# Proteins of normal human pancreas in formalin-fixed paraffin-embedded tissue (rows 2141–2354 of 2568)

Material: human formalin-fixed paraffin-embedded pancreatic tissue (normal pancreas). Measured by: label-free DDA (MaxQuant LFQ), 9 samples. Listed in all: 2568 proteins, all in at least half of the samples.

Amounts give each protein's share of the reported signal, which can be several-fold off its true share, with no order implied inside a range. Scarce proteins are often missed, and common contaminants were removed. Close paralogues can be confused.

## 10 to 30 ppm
AARS2 (Alanine--tRNA ligase, mitochondrial); AARSD1 (Alanyl-tRNA editing protein Aarsd1); ABHD12 (Lysophosphatidylserine lipase ABHD12); ABLIM1 (Actin-binding LIM protein 1); ACTR10 (Actin-related protein 10); ADRM1 (Proteasomal ubiquitin receptor ADRM1); AHNAK2 (Protein AHNAK2); AKAP12 (A-kinase anchor protein 12).
AKR1C1 (Aldo-keto reductase family 1 member C1); AP1S1 (AP-1 complex subunit sigma-1A); APIP (Methylthioribulose-1-phosphate dehydratase); APOL2 (Apolipoprotein L2); AQP1 (Aquaporin-1); AQP12A (Putative aquaporin-12A); ARHGEF10L (Rho guanine nucleotide exchange factor 10-like protein); ATP1B3 (Sodium/potassium-transporting ATPase subunit beta-3).
ATP2B4 (Plasma membrane calcium-transporting ATPase 4); ATXN10 (Ataxin-10); AZU1 (Azurocidin); B4GAT1 (Beta-1,4-glucuronyltransferase 1); BCAM (Basal cell adhesion molecule); BID (BH3-interacting domain death agonist); BLOC1S1 (Biogenesis of lysosome-related organelles complex 1 subunit 1); BPNT2 (Golgi-resident adenosine 3',5'-bisphosphate 3'-phosphatase).
BROX (BRO1 domain-containing protein BROX); C4BPA (C4b-binding protein alpha chain); C5 (Complement C5); C8orf82 (UPF0598 protein C8orf82); CACYBP (Calcyclin-binding protein); CAPS (Calcyphosin); CARS2 (Probable cysteine--tRNA ligase, mitochondrial); CC2D1A (Coiled-coil and C2 domain-containing protein 1A).
CGN (Cingulin); CHGA (Chromogranin-A); CHGB (Secretogranin-1); CHMP2B (Charged multivesicular body protein 2b); CIB1 (Calcium and integrin-binding protein 1); CLPTM1L (Lipid scramblase CLPTM1L); CLYBL (Citramalyl-CoA lyase, mitochondrial); COG2 (Conserved oligomeric Golgi complex subunit 2).
COG3 (Conserved oligomeric Golgi complex subunit 3); COMMD9 (COMM domain-containing protein 9); COPG2 (Coatomer subunit gamma-2); COQ9 (Ubiquinone biosynthesis protein COQ9, mitochondrial); CORO7 (Coronin-7); CPD (Carboxypeptidase D); CPSF7 (Cleavage and polyadenylation specificity factor subunit 7); CTBP2 (C-terminal-binding protein 2).
CYB561 (Transmembrane ascorbate-dependent reductase CYB561); CYGB (Cytoglobin); CYP7B1 (Cytochrome P450 7B1); DDX23 (Probable ATP-dependent RNA helicase DDX23); DDX42 (ATP-dependent RNA helicase DDX42); DERL3 (Derlin-3); DES (Desmin); DNAJA2 (DnaJ homolog subfamily A member 2).
DNM1L (Dynamin-1-like protein); DRG2 (Developmentally-regulated GTP-binding protein 2); DTD1 (D-aminoacyl-tRNA deacylase 1); EIF2AK2 (Interferon-induced, double-stranded RNA-activated protein kinase); ELMOD2 (ELMO domain-containing protein 2); EMC7 (Endoplasmic reticulum membrane protein complex subunit 7); ENAH (Protein enabled homolog); ERGIC2 (Endoplasmic reticulum-Golgi intermediate compartment protein 2).
ESRP1 (Epithelial splicing regulatory protein 1); EXOC8 (Exocyst complex component 8); FAM114A2 (Protein FAM114A2); FBLN5 (Fibulin-5); FCSK (L-fucose kinase); FLOT2 (Flotillin-2); FUCA1 (Tissue alpha-L-fucosidase); GALE (UDP-glucose 4-epimerase).
GALT (Galactose-1-phosphate uridylyltransferase); GGACT (Gamma-glutamylaminecyclotransferase); GHITM (Growth hormone-inducible transmembrane protein); GIGYF2 (GRB10-interacting GYF protein 2); GLTP (Glycolipid transfer protein); GM2A (Ganglioside GM2 activator); GMPR2 (GMP reductase 2); GNAQ (Guanine nucleotide-binding protein G(q) subunit alpha).
GNL1 (Guanine nucleotide-binding protein-like 1); GOLM2 (Protein GOLM2); GPR89B/GPR89A (Golgi pH regulator B); GTF3C4 (General transcription factor 3C polypeptide 4); GYS1 (Glycogen [starch] synthase, muscle); HGD (Homogentisate 1,2-dioxygenase); HKDC1 (Hexokinase HKDC1); HMBS (Porphobilinogen deaminase).
HOOK1 (Protein Hook homolog 1); HSD17B2 (17-beta-hydroxysteroid dehydrogenase type 2); HTRA2 (Serine protease HTRA2, mitochondrial); HYDIN (Hydrocephalus-inducing protein homolog); IAH1 (Isoamyl acetate-hydrolyzing esterase 1 homolog); IFI30 (Gamma-interferon-inducible lysosomal thiol reductase); IGBP1 (Immunoglobulin-binding protein 1); IGFBP7 (Insulin-like growth factor-binding protein 7).
INTS3 (Integrator complex subunit 3); IRF2BP2 (Interferon regulatory factor 2-binding protein 2); ITGA1 (Integrin alpha-1); ITPA (Inosine triphosphate pyrophosphatase); KBTBD11 (Kelch repeat and BTB domain-containing protein 11); KIAA1033 (KIAA1033 protein); KIF13B (Kinesin-like protein KIF13B); KPNA4 (Importin subunit alpha-3).
LACTB2 (Endoribonuclease LACTB2); LBR (Delta(14)-sterol reductase LBR); LNPEP (Leucyl-cystinyl aminopeptidase); MAP2K3 (Dual specificity mitogen-activated protein kinase kinase 3); MAPK9 (Mitogen-activated protein kinase 9); MAPRE2 (Microtubule-associated protein RP/EB family member 2); MARK2 (Serine/threonine-protein kinase MARK2); METAP1 (Methionine aminopeptidase 1).
MOB1B/MOB1A (MOB kinase activator 1B); MON2 (Protein MON2 homolog); MRPL18 (Large ribosomal subunit protein uL18m); MRPL22 (Large ribosomal subunit protein uL22m); MRPL38 (Large ribosomal subunit protein mL38); MRPL46 (Large ribosomal subunit protein mL46); MRPS23 (Small ribosomal subunit protein mS23); MRPS34 (Small ribosomal subunit protein mS34).
MRPS5 (Small ribosomal subunit protein uS5m); MRPS9 (Small ribosomal subunit protein uS9m); MSRA (Mitochondrial peptide methionine sulfoxide reductase); MTA2 (Metastasis-associated protein MTA2); MTPN (Myotrophin); MVB12B (Multivesicular body subunit 12B); MYO5C (Unconventional myosin-Vc); NAA10 (N-alpha-acetyltransferase 10).
NAGA (Alpha-N-acetylgalactosaminidase); NCBP1 (Nuclear cap-binding protein subunit 1); ND5 (NADH-ubiquinone oxidoreductase chain 5); NDUFA11 (NADH dehydrogenase [ubiquinone] 1 alpha subcomplex subunit 11); NRBP1 (Nuclear receptor-binding protein); NRCAM (Neuronal cell adhesion molecule); NUBP1 (Cytosolic Fe-S cluster assembly factor NUBP1); NUDCD2 (NudC domain-containing protein 2).
NUDT19 (Acyl-coenzyme A diphosphatase NUDT19); PANK4 (4'-phosphopantetheine phosphatase); PCSK1N (ProSAAS); PDP1 ([Pyruvate dehydrogenase [acetyl-transferring]]-phosphatase 1, mitochondrial); PDS5A (Sister chromatid cohesion protein PDS5 homolog A); PDXP (Chronophin); PEA15 (Astrocytic phosphoprotein PEA-15); PGAM5 (Serine/threonine-protein phosphatase PGAM5, mitochondrial).
PHF5A (PHD finger-like domain-containing protein 5A); PIGT (GPI-anchor transamidase component PIGT); PIK3AP1 (Phosphoinositide 3-kinase adapter protein 1); PIP4K2C (Phosphatidylinositol 5-phosphate 4-kinase type-2 gamma); PLD3 (5'-3' exonuclease PLD3); PLIN1 (Perilipin-1); POLR1C (DNA-directed RNA polymerases I and III subunit RPAC1); PON2 (Serum paraoxonase/arylesterase 2).
PPIH (Peptidyl-prolyl cis-trans isomerase H); PPP1R12A (Protein phosphatase 1 regulatory subunit 12A); PPP4C (Serine/threonine-protein phosphatase 4 catalytic subunit); PPP6C (Serine/threonine-protein phosphatase 6 catalytic subunit); PRPF40A (Pre-mRNA-processing factor 40 homolog A); PRPF6 (Pre-mRNA-processing factor 6); PRPH (Peripherin); PRPSAP1 (Phosphoribosyl pyrophosphate synthase-associated protein 1).
PSPH (Phosphoserine phosphatase); PTGR2 (Prostaglandin reductase 2); PTPN1 (Tyrosine-protein phosphatase non-receptor type 1); PTPN11 (Tyrosine-protein phosphatase non-receptor type 11); PYCARD (Apoptosis-associated speck-like protein containing a CARD); PYCR3 (Pyrroline-5-carboxylate reductase 3); QSOX2 (Sulfhydryl oxidase 2); QTRT1 (Queuine tRNA-ribosyltransferase catalytic subunit 1).
RAB13 (Ras-related protein Rab-13); RAB3GAP1 (Rab3 GTPase-activating protein catalytic subunit); RAB8B (Ras-related protein Rab-8B); RAP1GAP (Rap1 GTPase-activating protein 1); RAVER1 (Ribonucleoprotein PTB-binding 1); RDH13 (Retinol dehydrogenase 13); REEP6 (Receptor expression-enhancing protein 6); RHOT1 (Mitochondrial Rho GTPase 1).
RNASET2 (Ribonuclease T2); RPA3 (Replication protein A 14 kDa subunit); RRAS2 (Ras-related protein R-Ras2); SCD5 (Stearoyl-CoA desaturase 5); SCFD2 (Sec1 family domain-containing protein 2); SDHC (Succinate dehydrogenase cytochrome b560 subunit, mitochondrial); SDHD (Succinate dehydrogenase [ubiquinone] cytochrome b small subunit, mitochondrial); SH3GL1 (Endophilin-A2).
SLC38A5 (Sodium-coupled neutral amino acid transporter 5); SNF8 (Vacuolar-sorting protein SNF8); SNX18 (Sorting nexin-18); SRPK1 (SRSF protein kinase 1); SRRM1 (Serine/arginine repetitive matrix protein 1); SRSF11 (Serine/arginine-rich splicing factor 11); STX12 (Syntaxin-12); STXBP3 (Syntaxin-binding protein 3).
SUPT16H (FACT complex subunit SPT16); TBC1D17 (TBC1 domain family member 17); TCEA3 (Transcription elongation factor A protein 3); THNSL1 (Threonine synthase-like 1); TMEM70 (Transmembrane protein 70, mitochondrial); TMEM87A (Transmembrane protein 87A); TNC; TPD52L1 (Tumor protein D53).
TUBB4A (Tubulin beta-4A chain); U2SURP (U2 snRNP-associated SURP motif-containing protein); UBE2O ((E3-independent) E2 ubiquitin-conjugating enzyme); UBE4A (Ubiquitin conjugation factor E4 A); UBLCP1 (Ubiquitin-like domain-containing CTD phosphatase 1); UFD1 (Ubiquitin recognition factor in ER-associated degradation protein 1); USP10 (Ubiquitin carboxyl-terminal hydrolase 10); VPS18 (Vacuolar protein sorting-associated protein 18 homolog).
VTI1B (Vesicle transport through interaction with t-SNAREs homolog 1B); WASF2 (Actin-binding protein WASF2); WDR37 (WD repeat-containing protein 37); WDR77 (Methylosome protein WDR77); ZNF622 (Cytoplasmic 60S subunit biogenesis factor ZNF622); ZRANB2 (Zinc finger Ran-binding domain-containing protein 2).